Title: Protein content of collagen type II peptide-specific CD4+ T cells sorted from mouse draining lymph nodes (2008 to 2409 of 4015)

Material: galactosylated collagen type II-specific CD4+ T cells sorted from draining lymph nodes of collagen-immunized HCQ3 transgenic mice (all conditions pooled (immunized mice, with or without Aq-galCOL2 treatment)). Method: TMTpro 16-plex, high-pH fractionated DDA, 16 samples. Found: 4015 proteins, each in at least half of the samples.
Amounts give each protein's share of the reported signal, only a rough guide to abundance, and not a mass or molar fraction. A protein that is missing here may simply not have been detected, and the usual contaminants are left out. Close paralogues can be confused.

2008. Nfkb2 (Nuclear factor NF-kappa-B p100 subunit)	57 ppm
2009. Mrpl4 (Large ribosomal subunit protein uL4m)	57 ppm
2010. Vapb (Vesicle-associated membrane protein-associated protein B)	57 ppm
2011. Gtf2f1 (General transcription factor IIF subunit 1)	57 ppm
2012. Rps15 (Small ribosomal subunit protein uS19)	57 ppm
2013. Nme3 (Nucleoside diphosphate kinase 3)	57 ppm
2014. Scaf11 (SR-related CTD-associated factor 11)	57 ppm
2015. Osbpl8 (Oxysterol-binding protein-related protein 8)	57 ppm
2016. Lgals3 (Galectin-3)	57 ppm
2017. Rcn2 (Reticulocalbin-2)	57 ppm
2018. Rif1 (Telomere-associated protein RIF1)	57 ppm
2019. Prp4k (Serine/threonine-protein kinase PRP4 homolog)	57 ppm
2020. Rnaseh2b (Ribonuclease H2 subunit B)	57 ppm
2021. Trappc5 (Trafficking protein particle complex subunit 5)	57 ppm
2022. Atg5 (Autophagy protein 5)	57 ppm
2023. Bcap29 (B-cell receptor-associated protein 29)	57 ppm
2024. Hexa (Beta-hexosaminidase subunit alpha)	56 ppm
2025. Ddx27 (Probable ATP-dependent RNA helicase DDX27)	56 ppm
2026. Ggct (Gamma-glutamylcyclotransferase)	56 ppm
2027. Nt5dc1 (5'-nucleotidase domain-containing protein 1)	56 ppm
2028. Lactb (Serine beta-lactamase-like protein LACTB, mitochondrial)	56 ppm
2029. Dennd2d (DENN domain-containing protein 2D)	56 ppm
2030. Glb1 (Beta-galactosidase)	56 ppm
2031. Slu7 (Pre-mRNA-splicing factor SLU7)	56 ppm
2032. Pmpcb (Mitochondrial-processing peptidase subunit beta)	56 ppm
2033. Dhx8 (ATP-dependent RNA helicase DHX8)	56 ppm
2034. Copg2 (Coatomer subunit gamma-2)	56 ppm
2035. Ldah (Lipid droplet-associated hydrolase)	56 ppm
2036. Twf1 (Twinfilin-1)	56 ppm
2037. Brms1 (Breast cancer metastasis-suppressor 1 homolog)	56 ppm
2038. Erbin (Erbin)	55 ppm
2039. Traf1 (TNF receptor-associated factor 1)	55 ppm
2040. Inhca (Inhibitor of carbonic anhydrase)	55 ppm
2041. Itsn2 (Intersectin-2)	55 ppm
2042. Ube2q1 (Ubiquitin-conjugating enzyme E2 Q1)	55 ppm
2043. Ttc39b (Tetratricopeptide repeat protein 39B)	55 ppm
2044. Naa35 (N-alpha-acetyltransferase 35, NatC auxiliary subunit)	55 ppm
2045. Stk17b (Serine/threonine-protein kinase 17B)	55 ppm
2046. Rrp9 (U3 small nucleolar RNA-interacting protein 2)	55 ppm
2047. Cep135 (Centrosomal protein of 135 kDa)	55 ppm
2048. Ppm1f (Protein phosphatase 1F)	55 ppm
2049. Nmi (N-myc-interactor)	55 ppm
2050. Sh3glb2 (Endophilin-B2)	55 ppm
2051. Slc25a1 (Tricarboxylate transport protein, mitochondrial)	55 ppm
2052. Crtc3 (CREB-regulated transcription coactivator 3)	55 ppm
2053. Chd8 (Chromodomain-helicase-DNA-binding protein 8)	55 ppm
2054. Nup37 (Nucleoporin Nup37)	55 ppm
2055. Aup1 (Lipid droplet-regulating VLDL assembly factor AUP1)	55 ppm
2056. Psme3ip1 (PSME3-interacting protein)	55 ppm
2057. Mrpl12 (Large ribosomal subunit protein bL12m)	55 ppm
2058. Jpt2 (Jupiter microtubule associated homolog 2)	55 ppm
2059. Kpna1 (Importin subunit alpha-5)	55 ppm
2060. Cactin (Splicing factor Cactin)	54 ppm
2061. Klf13 (Krueppel-like factor 13)	54 ppm
2062. Cyb5b (Cytochrome b5 type B)	54 ppm
2063. Myl12a (Myosin, light chain 12A, regulatory, non-sarcomeric)	54 ppm
2064. Haus5 (HAUS augmin-like complex subunit 5)	54 ppm
2065. Edf1 (Endothelial differentiation-related factor 1)	54 ppm
2066. Cmpk2 (UMP-CMP kinase 2, mitochondrial)	54 ppm
2067. Herc4 (Probable E3 ubiquitin-protein ligase HERC4)	54 ppm
2068. Gnl3 (Guanine nucleotide-binding protein-like 3)	54 ppm
2069. Pin1 (Peptidyl-prolyl cis-trans isomerase NIMA-interacting 1)	54 ppm
2070. Celf1 (CUGBP Elav-like family member 1)	54 ppm
2071. Cd6 (T-cell differentiation antigen CD6)	54 ppm
2072. Sqor (Sulfide:quinone oxidoreductase, mitochondrial)	54 ppm
2073. Sash3 (SAM and SH3 domain-containing protein 3)	54 ppm
2074. Cript (Cysteine-rich PDZ-binding protein)	54 ppm
2075. Ctdp1 (RNA polymerase II subunit A C-terminal domain phosphatase)	54 ppm
2076. Tbc1d1 (TBC1 domain family member 1)	54 ppm
2077. Utp6 (U3 small nucleolar RNA-associated protein 6 homolog)	54 ppm
2078. Crmp1 (Dihydropyrimidinase-related protein 1)	53 ppm
2079. Rab3gap2 (Rab3 GTPase-activating protein non-catalytic subunit)	53 ppm
2080. Plrg1 (Pleiotropic regulator 1)	53 ppm
2081. Luc7l (Putative RNA-binding protein Luc7-like 1)	53 ppm
2082. Pabpc4 (Polyadenylate-binding protein)	53 ppm
2083. Ilkap (Integrin-linked kinase-associated serine/threonine phosphatase 2C)	53 ppm
2084. Spn (Leukosialin)	53 ppm
2085. Gimap5/Gimap3 (GTPase IMAP family member 5)	53 ppm
2086. Impdh1 (Inosine-5'-monophosphate dehydrogenase 1)	53 ppm
2087. Exoc4 (Exocyst complex component 4)	53 ppm
2088. Snx5 (Sorting nexin-5)	53 ppm
2089. Idh1 (Isocitrate dehydrogenase [NADP] cytoplasmic)	53 ppm
2090. Ets1 (Protein C-ets-1)	53 ppm
2091. Prpsap1 (Phosphoribosyl pyrophosphate synthase-associated protein 1)	53 ppm
2092. Csnk2a2 (Casein kinase II subunit alpha')	53 ppm
2093. Trir (Telomerase RNA component interacting RNase)	53 ppm
2094. Cfdp1 (Craniofacial development protein 1)	53 ppm
2095. Zc3h14 (Zinc finger CCCH domain-containing protein 14)	53 ppm
2096. Stoml2 (Stomatin-like protein 2, mitochondrial)	53 ppm
2097. Ube2h (Ubiquitin-conjugating enzyme E2 H)	53 ppm
2098. Mrpl13 (Large ribosomal subunit protein uL13m)	52 ppm
2099. Q91WE4 (UPF0729 protein C18orf32 homolog)	52 ppm
2100. Prkaca (cAMP-dependent protein kinase catalytic subunit alpha)	52 ppm
2101. Hm13 (Signal peptide peptidase)	52 ppm
2102. Arid4a (AT-rich interactive domain-containing protein 4A)	52 ppm
2103. Tbl3 (Transducin beta-like protein 3)	52 ppm
2104. Map2k6 (Dual specificity mitogen-activated protein kinase kinase 6)	52 ppm
2105. Brd2 (Bromodomain-containing protein 2)	52 ppm
2106. Dcaf8 (DDB1- and CUL4-associated factor 8)	52 ppm
2107. Slk (STE20-like serine/threonine-protein kinase)	52 ppm
2108. Adgre5 (Adhesion G protein-coupled receptor E5)	52 ppm
2109. Osbp (Oxysterol-binding protein 1)	52 ppm
2110. Sh3glb1 (Endophilin-B1)	52 ppm
2111. Tspo (Translocator protein)	52 ppm
2112. Rfc4 (Replication factor C subunit 4)	52 ppm
2113. Aldh3a2 (Aldehyde dehydrogenase family 3 member A2)	52 ppm
2114. Cds2 (Phosphatidate cytidylyltransferase 2)	52 ppm
2115. Ptcd3 (Small ribosomal subunit protein mS39)	52 ppm
2116. Rbbp6 (E3 ubiquitin-protein ligase RBBP6)	52 ppm
2117. Sf3b6 (Splicing factor 3B subunit 6)	52 ppm
2118. Map4k4 (Mitogen-activated protein kinase kinase kinase kinase 4)	51 ppm
2119. Ppcs (Phosphopantothenate--cysteine ligase)	51 ppm
2120. Guk1 (Guanylate kinase)	51 ppm
2121. Nae1 (NEDD8-activating enzyme E1 regulatory subunit)	51 ppm
2122. Aacs (Acetoacetyl-CoA synthetase)	51 ppm
2123. Ylpm1 (YLP motif-containing protein 1)	51 ppm
2124. Rab35 (Ras-related protein Rab-35)	51 ppm
2125. Gng5 (Guanine nucleotide-binding protein G(I)/G(S)/G(O) subunit gamma-5)	51 ppm
2126. Max (Protein max)	51 ppm
2127. Dhx38 (Pre-mRNA-splicing factor ATP-dependent RNA helicase PRP16)	51 ppm
2128. Ncapg (Non-SMC condensin I complex, subunit G)	51 ppm
2129. Aspscr1 (Tether containing UBX domain for GLUT4)	51 ppm
2130. Ap2a2 (AP-2 complex subunit alpha-2)	51 ppm
2131. Atp5mg (ATP synthase F(0) complex subunit g, mitochondrial)	51 ppm
2132. Hmgb3 (High mobility group protein B3)	51 ppm
2133. Dcaf1 (DDB1- and CUL4-associated factor 1)	51 ppm
2134. Pdlim5 (PDZ and LIM domain protein 5)	51 ppm
2135. Pus7l (Pseudouridylate synthase PUS7L)	51 ppm
2136. Gnl2 (Nucleolar GTP-binding protein 2)	51 ppm
2137. Bag6 (Large proline-rich protein BAG6)	51 ppm
2138. Mrps34 (Small ribosomal subunit protein mS34)	51 ppm
2139. Nop2 (28S rRNA (cytosine-C(5))-methyltransferase)	51 ppm
2140. Adprs (ADP-ribosylhydrolase ARH3)	51 ppm
2141. Cybc1 (Cytochrome b-245 chaperone 1)	51 ppm
2142. Afg2a (ATPase family gene 2 protein homolog A)	51 ppm
2143. Lamp2 (Lysosome-associated membrane glycoprotein 2)	50 ppm
2144. Mccc1 (Methylcrotonoyl-CoA carboxylase subunit alpha, mitochondrial)	50 ppm
2145. Ybx1 (Y-box-binding protein 1)	50 ppm
2146. Ube2m (NEDD8-conjugating enzyme Ubc12)	50 ppm
2147. Rpap3 (RNA polymerase II-associated protein 3)	50 ppm
2148. Phf2 (Lysine-specific demethylase PHF2)	50 ppm
2149. Bphl (Serine hydrolase BPHL)	50 ppm
2150. Uprt (Uracil phosphoribosyltransferase homolog)	50 ppm
2151. Wdr36 (WD repeat domain 36)	50 ppm
2152. Ncstn (Nicastrin)	50 ppm
2153. Ubxn1 (UBX domain-containing protein 1)	50 ppm
2154. Rrs1 (Ribosome biogenesis regulatory protein homolog)	50 ppm
2155. Fam136a (Protein FAM136A)	50 ppm
2156. Psph (Phosphoserine phosphatase)	50 ppm
2157. Hip1r (Huntingtin-interacting protein 1-related protein)	50 ppm
2158. Ppie (Peptidyl-prolyl cis-trans isomerase E)	50 ppm
2159. Gmpr2 (GMP reductase 2)	50 ppm
2160. Smarcb1 (SWI/SNF-related matrix-associated actin-dependent regulator of chromatin subfamily B member 1)	50 ppm
2161. Atad2 (ATPase family AAA domain-containing protein 2)	50 ppm
2162. Lig3 (DNA ligase 3)	49 ppm
2163. Rbm26 (RNA-binding protein 26)	49 ppm
2164. Mms19 (MMS19 nucleotide excision repair protein homolog)	49 ppm
2165. Ube3a (Ubiquitin-protein ligase E3A)	49 ppm
2166. Sar1b (Small COPII coat GTPase SAR1B)	49 ppm
2167. Larp1 (La-related protein 1)	49 ppm
2168. Heatr5b (HEAT repeat-containing protein 5B)	49 ppm
2169. Klc1 (Kinesin light chain 1)	49 ppm
2170. Ppan (Suppressor of SWI4 1 homolog)	49 ppm
2171. Lzic (Protein LZIC)	49 ppm
2172. Rab21 (Ras-related protein Rab-21)	49 ppm
2173. Fbxl8 (F-box/LRR-repeat protein 8)	48 ppm
2174. Rfc3 (Replication factor C subunit 3)	48 ppm
2175. Snx12 (Sorting nexin-12)	48 ppm
2176. Mphosph6 (M-phase phosphoprotein 6)	48 ppm
2177. Srp19 (Signal recognition particle 19 kDa protein)	48 ppm
2178. Ikzf3 (Zinc finger protein Aiolos)	48 ppm
2179. Ythdf1 (YTH domain-containing family protein 1)	48 ppm
2180. Psmd9 (26S proteasome non-ATPase regulatory subunit 9)	48 ppm
2181. Brpf1 (Peregrin)	48 ppm
2182. Foxo1 (Forkhead box protein O1)	48 ppm
2183. Mrps26 (Small ribosomal subunit protein mS26)	48 ppm
2184. Chlsn (Cholesin)	48 ppm
2185. Ndufaf7 (Protein arginine methyltransferase NDUFAF7, mitochondrial)	48 ppm
2186. Ptms (Parathymosin)	48 ppm
2187. Eed (Polycomb protein EED)	48 ppm
2188. Lims1 (LIM and senescent cell antigen-like-containing domain protein 1)	48 ppm
2189. Arfip1 (Arfaptin-1)	48 ppm
2190. Lgals3bp (Galectin-3-binding protein)	48 ppm
2191. Acat2 (Acetyl-CoA acetyltransferase, cytosolic)	48 ppm
2192. Wtap (Pre-mRNA-splicing regulator WTAP)	48 ppm
2193. Stx5 (Syntaxin-5)	47 ppm
2194. Coil (Coilin)	47 ppm
2195. Ccdc25 (Coiled-coil domain-containing protein 25)	47 ppm
2196. Gnl1 (Guanine nucleotide-binding protein-like 1)	47 ppm
2197. Hars2 (Histidine--tRNA ligase, mitochondrial)	47 ppm
2198. Man2b1 (Lysosomal alpha-mannosidase)	47 ppm
2199. Mydgf (Myeloid-derived growth factor)	47 ppm
2200. Ado (2-aminoethanethiol dioxygenase)	47 ppm
2201. Ehhadh (Peroxisomal bifunctional enzyme)	47 ppm
2202. Naa10 (N-alpha-acetyltransferase 10)	47 ppm
2203. Rab11fip1 (Rab11 family-interacting protein 1)	47 ppm
2204. Ddx56 (Probable ATP-dependent RNA helicase DDX56)	47 ppm
2205. Preb (Guanine nucleotide-exchange factor SEC12)	47 ppm
2206. Pdk1 ([Pyruvate dehydrogenase (acetyl-transferring)] kinase isozyme 1, mitochondrial)	47 ppm
2207. Med16 (Mediator of RNA polymerase II transcription subunit 16)	47 ppm
2208. Marcksl1 (MARCKS-related protein)	47 ppm
2209. Cox5a (Cytochrome c oxidase subunit 5A, mitochondrial)	47 ppm
2210. Banf1 (Barrier-to-autointegration factor)	47 ppm
2211. Rmdn1 (Regulator of microtubule dynamics protein 1)	47 ppm
2212. Apobec3 (DNA dC->dU-editing enzyme APOBEC-3)	47 ppm
2213. Mad2l1 (Mitotic spindle assembly checkpoint protein MAD2A)	47 ppm
2214. Usp4 (Ubiquitin carboxyl-terminal hydrolase 4)	47 ppm
2215. Arhgef18 (Rho guanine nucleotide exchange factor 18)	47 ppm
2216. Itpr1 (Inositol 1,4,5-trisphosphate-gated calcium channel ITPR1)	46 ppm
2217. Rbm4/Rbm4b (RNA-binding protein 4)	46 ppm
2218. Ssr1 (Translocon-associated protein subunit alpha)	46 ppm
2219. Ints11 (Integrator complex subunit 11)	46 ppm
2220. Usp39 (Ubiquitin carboxyl-terminal hydrolase 39)	46 ppm
2221. Arfgef1 (Brefeldin A-inhibited guanine nucleotide-exchange protein 1)	46 ppm
2222. Lyrm4 (LYR motif-containing protein 4)	46 ppm
2223. Tmed7 (Transmembrane emp24 domain-containing protein 7)	46 ppm
2224. Ascc2 (Activating signal cointegrator 1 complex subunit 2)	46 ppm
2225. Dus3l (tRNA-dihydrouridine(47) synthase [NAD(P)(+)]-like)	46 ppm
2226. Znf148 (Zinc finger protein 148)	46 ppm
2227. Eif4g3 (Eukaryotic translation initiation factor 4 gamma 3)	46 ppm
2228. Vps13c (Intermembrane lipid transfer protein VPS13C)	46 ppm
2229. Ppp2r5c (Serine/threonine-protein phosphatase 2A 56 kDa regulatory subunit gamma isoform)	46 ppm
2230. Ctsc (Dipeptidyl peptidase 1)	46 ppm
2231. Pgm3 (Phosphoacetylglucosamine mutase)	46 ppm
2232. Cytip (Cytohesin-interacting protein)	46 ppm
2233. Ints1 (Integrator complex subunit 1)	46 ppm
2234. Acox3 (Peroxisomal acyl-coenzyme A oxidase 3)	46 ppm
2235. Mrpl48 (Large ribosomal subunit protein mL48)	46 ppm
2236. Wbp2 (WW domain-binding protein 2)	46 ppm
2237. Bag5 (BAG family molecular chaperone regulator 5)	46 ppm
2238. Sel1l (Protein sel-1 homolog 1)	45 ppm
2239. Mtif2 (Translation initiation factor IF-2, mitochondrial)	45 ppm
2240. Nip7 (60S ribosome subunit biogenesis protein NIP7 homolog)	45 ppm
2241. Iba57 (Iron-sulfur cluster assembly factor IBA57, mitochondrial)	45 ppm
2242. Vwa8 (von Willebrand factor A domain-containing protein 8)	45 ppm
2243. Ogfr (Opioid growth factor receptor)	45 ppm
2244. Atp5me (ATP synthase F(0) complex subunit e, mitochondrial)	45 ppm
2245. Usp47 (Ubiquitin carboxyl-terminal hydrolase 47)	45 ppm
2246. Tbc1d17 (TBC1 domain family member 17)	45 ppm
2247. Sars2 (Serine--tRNA ligase, mitochondrial)	45 ppm
2248. Eif2b2 (Translation initiation factor eIF2B subunit beta)	45 ppm
2249. Gga1 (ADP-ribosylation factor-binding protein GGA1)	45 ppm
2250. Ndufa5 (NADH dehydrogenase [ubiquinone] 1 alpha subcomplex subunit 5)	45 ppm
2251. Gtf2e2 (General transcription factor IIE subunit 2)	45 ppm
2252. Gnpda2 (Glucosamine-6-phosphate deaminase 2)	45 ppm
2253. Eps15 (Epidermal growth factor receptor substrate 15)	45 ppm
2254. Gsdmd (Gasdermin-D)	45 ppm
2255. Hint2 (Adenosine 5'-monophosphoramidase HINT2)	45 ppm
2256. Terf2 (Telomeric repeat-binding factor 2)	45 ppm
2257. Mphosph8 (M-phase phosphoprotein 8)	45 ppm
2258. Mtatp8 (ATP synthase F(0) complex subunit 8)	45 ppm
2259. Ifi203 (Interferon activated gene 203)	45 ppm
2260. Lsm3 (U6 snRNA-associated Sm-like protein LSm3)	45 ppm
2261. Stx12 (Syntaxin-12)	45 ppm
2262. Mdp1 (Magnesium-dependent phosphatase 1)	45 ppm
2263. Skic3 (Superkiller complex protein 3)	45 ppm
2264. Htatip2 (Protein HTATIP2)	44 ppm
2265. Mboat7 (Membrane-bound acylglycerophosphatidylinositol O-acyltransferase MBOAT7)	44 ppm
2266. Pip4k2b (Phosphatidylinositol 5-phosphate 4-kinase type-2 beta)	44 ppm
2267. Mrpl37 (Large ribosomal subunit protein mL37)	44 ppm
2268. Fnta (Protein farnesyltransferase/geranylgeranyltransferase type-1 subunit alpha)	44 ppm
2269. Exosc8 (Exosome complex component RRP43)	44 ppm
2270. Eif6 (Eukaryotic translation initiation factor 6)	44 ppm
2271. Hk2 (Hexokinase-2)	44 ppm
2272. Tmem19 (Transmembrane protein 19)	44 ppm
2273. Nup35 (Nucleoporin NUP35)	44 ppm
2274. Cope (Coatomer subunit epsilon)	44 ppm
2275. Sec61a1 (Protein transport protein Sec61 subunit alpha isoform 1)	44 ppm
2276. Usf2 (Upstream stimulatory factor 2)	44 ppm
2277. Mtnd5 (NADH-ubiquinone oxidoreductase chain 5)	44 ppm
2278. Mpp1 (55 kDa erythrocyte membrane protein)	44 ppm
2279. Bacc1 (BPTF-associated chromatin complex component 1)	44 ppm
2280. Stk24 (Serine/threonine-protein kinase 24)	44 ppm
2281. Mccc2 (Methylcrotonoyl-CoA carboxylase beta chain, mitochondrial)	44 ppm
2282. Sf3b4 (Splicing factor 3B subunit 4)	44 ppm
2283. Tesc (Calcineurin B homologous protein 3)	43 ppm
2284. Cd2bp2 (CD2 antigen cytoplasmic tail-binding protein 2)	43 ppm
2285. Clec2d (C-type lectin domain family 2 member D)	43 ppm
2286. Hdhd2 (Haloacid dehalogenase-like hydrolase domain-containing protein 2)	43 ppm
2287. Noc2l (Nucleolar complex protein 2 homolog)	43 ppm
2288. Q9CRC3 (UPF0235 protein C15orf40 homolog)	43 ppm
2289. Acsl4 (Long-chain-fatty-acid--CoA ligase 4)	43 ppm
2290. Psmg1 (Proteasome assembly chaperone 1)	43 ppm
2291. Ubr5 (E3 ubiquitin-protein ligase UBR5)	43 ppm
2292. Dnajc13 (DnaJ heat shock protein family (Hsp40) member C13)	43 ppm
2293. Exoc7 (Exocyst complex component 7)	43 ppm
2294. Suox (Sulfite oxidase, mitochondrial)	43 ppm
2295. Rasgrp2 (RAS guanyl-releasing protein 2)	43 ppm
2296. Alg2 (Alpha-1,3/1,6-mannosyltransferase ALG2)	43 ppm
2297. Auh (Methylglutaconyl-CoA hydratase, mitochondrial)	43 ppm
2298. Pck2 (Phosphoenolpyruvate carboxykinase [GTP], mitochondrial)	43 ppm
2299. Vac14 (Protein VAC14 homolog)	43 ppm
2300. Glipr2 (Golgi-associated plant pathogenesis-related protein 1)	43 ppm
2301. Abi3 (ABI gene family member 3)	43 ppm
2302. Vti1b (Vesicle transport through interaction with t-SNAREs homolog 1B)	43 ppm
2303. Ints3 (Integrator complex subunit 3)	43 ppm
2304. Snrpe (Small nuclear ribonucleoprotein E)	43 ppm
2305. Gatad2b (Transcriptional repressor p66-beta)	42 ppm
2306. Mau2 (MAU2 chromatid cohesion factor homolog)	42 ppm
2307. Pus1 (Pseudouridylate synthase 1 homolog)	42 ppm
2308. Flnc (Filamin-C)	42 ppm
2309. Gstk1 (Glutathione S-transferase kappa 1)	42 ppm
2310. Cryl1 (Lambda-crystallin homolog)	42 ppm
2311. Lrch1 (Leucine-rich repeat and calponin homology domain-containing protein 1)	42 ppm
2312. Runx1 (Runt-related transcription factor 1)	42 ppm
2313. Rftn1 (Raftlin)	42 ppm
2314. Gnai3 (Guanine nucleotide-binding protein G(i) subunit alpha-3)	42 ppm
2315. Myo1c (Unconventional myosin-Ic)	42 ppm
2316. Stat6 (Signal transducer and transcription activator 6)	42 ppm
2317. Atp2b1 (Plasma membrane calcium-transporting ATPase 1)	42 ppm
2318. Mrpl15 (Large ribosomal subunit protein uL15m)	42 ppm
2319. Mff (Mitochondrial fission factor)	42 ppm
2320. Tecpr1 (Tectonin beta-propeller repeat-containing protein 1)	42 ppm
2321. Ptprcap (Protein tyrosine phosphatase receptor type C-associated protein)	42 ppm
2322. Tasor (Protein TASOR)	42 ppm
2323. Trmt5 (tRNA (guanine(37)-N(1))-methyltransferase)	42 ppm
2324. Mrpl46 (Large ribosomal subunit protein mL46)	42 ppm
2325. Birc6 (Dual E2 ubiquitin-conjugating enzyme/E3 ubiquitin-protein ligase BIRC6)	42 ppm
2326. Lman1 (Protein ERGIC-53)	42 ppm
2327. Ndufs4 (NADH dehydrogenase [ubiquinone] iron-sulfur protein 4, mitochondrial)	42 ppm
2328. Tbcel (Tubulin-specific chaperone cofactor E-like protein)	42 ppm
2329. Agpat3 (1-acyl-sn-glycerol-3-phosphate acyltransferase gamma)	42 ppm
2330. Mrrf (Ribosome-recycling factor, mitochondrial)	41 ppm
2331. Hltf (Helicase-like transcription factor)	41 ppm
2332. Dhx16 (Pre-mRNA-splicing factor ATP-dependent RNA helicase DHX16)	41 ppm
2333. Urod (Uroporphyrinogen decarboxylase)	41 ppm
2334. Kmt2d (Histone-lysine N-methyltransferase 2D)	41 ppm
2335. Vps26a (Vacuolar protein sorting-associated protein 26A)	41 ppm
2336. Hacd2 (Very-long-chain (3R)-3-hydroxyacyl-CoA dehydratase 2)	41 ppm
2337. Eloc (Elongin-C)	41 ppm
2338. Usp38 (Ubiquitin carboxyl-terminal hydrolase 38)	41 ppm
2339. Dmap1 (DNA methyltransferase 1-associated protein 1)	41 ppm
2340. Wdr46 (WD repeat-containing protein 46)	41 ppm
2341. Riox2 (Ribosomal oxygenase 2)	41 ppm
2342. Fyttd1 (UAP56-interacting factor)	41 ppm
2343. Dnttip1 (Deoxynucleotidyltransferase terminal-interacting protein 1)	41 ppm
2344. Gbp11 (Guanylate binding protein 11)	41 ppm
2345. Cd74 (H-2 class II histocompatibility antigen gamma chain)	40 ppm
2346. Smpdl3a (Cyclic GMP-AMP phosphodiesterase SMPDL3A)	40 ppm
2347. Ccm2 (Cerebral cavernous malformations protein 2 homolog)	40 ppm
2348. Sigirr (Single Ig IL-1-related receptor)	40 ppm
2349. Tbcb (Tubulin-folding cofactor B)	40 ppm
2350. Rbbp9 (Serine hydrolase RBBP9)	40 ppm
2351. Hscb (Iron-sulfur cluster co-chaperone protein HscB)	40 ppm
2352. Cd2ap (CD2-associated protein)	40 ppm
2353. Glul (Glutamine synthetase)	40 ppm
2354. Icos (Inducible T-cell costimulator)	40 ppm
2355. Txnrd2 (Thioredoxin reductase 2, mitochondrial)	40 ppm
2356. Srbd1 (S1 RNA-binding domain-containing protein 1)	40 ppm
2357. Kdm2b (Lysine-specific demethylase 2B)	40 ppm
2358. Map7d1 (MAP7 domain-containing protein 1)	40 ppm
2359. Zcchc8 (Zinc finger CCHC domain-containing protein 8)	40 ppm
2360. Pfkm (ATP-dependent 6-phosphofructokinase, muscle type)	40 ppm
2361. Wdr18 (WD repeat-containing protein 18)	40 ppm
2362. Gtf2e1 (General transcription factor IIE subunit 1)	40 ppm
2363. Prex1 (Phosphatidylinositol 3,4,5-trisphosphate-dependent Rac exchanger 1 protein)	40 ppm
2364. Mrps22 (Small ribosomal subunit protein mS22)	39 ppm
2365. Eif2b1 (Translation initiation factor eIF2B subunit alpha)	39 ppm
2366. Utp11 (Probable U3 small nucleolar RNA-associated protein 11)	39 ppm
2367. Rexo4 (RNA exonuclease 4)	39 ppm
2368. Gclm (Glutamate--cysteine ligase regulatory subunit)	39 ppm
2369. Smpd4 (Sphingomyelin phosphodiesterase 4)	39 ppm
2370. Wdr75 (WD repeat-containing protein 75)	39 ppm
2371. Rasa3 (Ras GTPase-activating protein 3)	39 ppm
2372. Fuca1 (Tissue alpha-L-fucosidase)	39 ppm
2373. Unc45a (Protein unc-45 homolog A)	39 ppm
2374. Ramac (RNA guanine-N7 methyltransferase activating subunit)	39 ppm
2375. Gba1 (Lysosomal acid glucosylceramidase)	39 ppm
2376. Taf15 (TAF15 RNA polymerase II, TATA box binding protein (TBP)-associated factor)	39 ppm
2377. Prdm2 (PR domain zinc finger protein 2)	39 ppm
2378. Mtmr12 (Myotubularin-related protein 12)	39 ppm
2379. Cers5 (Ceramide synthase 5)	39 ppm
2380. Recql (ATP-dependent DNA helicase Q1)	39 ppm
2381. Dnajc1 (DnaJ homolog subfamily C member 1)	39 ppm
2382. Leo1 (RNA polymerase-associated protein LEO1)	39 ppm
2383. Nosip (Nitric oxide synthase-interacting protein)	39 ppm
2384. Mcmbp (Mini-chromosome maintenance complex-binding protein)	39 ppm
2385. Naglu (Alpha-N-acetylglucosaminidase)	39 ppm
2386. Trim25 (E3 ubiquitin/ISG15 ligase TRIM25)	39 ppm
2387. Lpcat1 (Lysophosphatidylcholine acyltransferase 1)	38 ppm
2388. Necap2 (Adaptin ear-binding coat-associated protein 2)	38 ppm
2389. Strip1 (Striatin-interacting protein 1)	38 ppm
2390. Alad (Delta-aminolevulinic acid dehydratase)	38 ppm
2391. Letmd1 (LETM1 domain-containing protein 1)	38 ppm
2392. Tbc1d15 (TBC1 domain family member 15)	38 ppm
2393. Exosc9 (Exosome complex component RRP45)	38 ppm
2394. Flot2 (Flotillin-2)	38 ppm
2395. Acp6 (Lysophosphatidic acid phosphatase type 6)	38 ppm
2396. Nelfb (Negative elongation factor B)	38 ppm
2397. Akap8l (A-kinase anchor protein 8-like)	38 ppm
2398. Xpo5 (Exportin-5)	38 ppm
2399. Tmem71 (Transmembrane protein 71)	38 ppm
2400. Ssu72 (RNA polymerase II subunit A C-terminal domain phosphatase SSU72)	38 ppm
2401. Cd47 (Leukocyte surface antigen CD47)	38 ppm
2402. Pum2/Pum1 (Pumilio homolog 2)	38 ppm
2403. Vta1 (Vacuolar protein sorting-associated protein VTA1 homolog)	38 ppm
2404. Tmx2 (Thioredoxin-related transmembrane protein 2)	38 ppm
2405. Cdk2 (Cyclin-dependent kinase 2)	38 ppm
2406. Lsm12 (Protein LSM12)	38 ppm
2407. Exosc7 (Exosome complex exonuclease RRP42)	38 ppm
2408. Txnl4a (Thioredoxin-like protein 4A)	38 ppm
2409. Rapgef6 (Rap guanine nucleotide exchange factor (GEF) 6)	38 ppm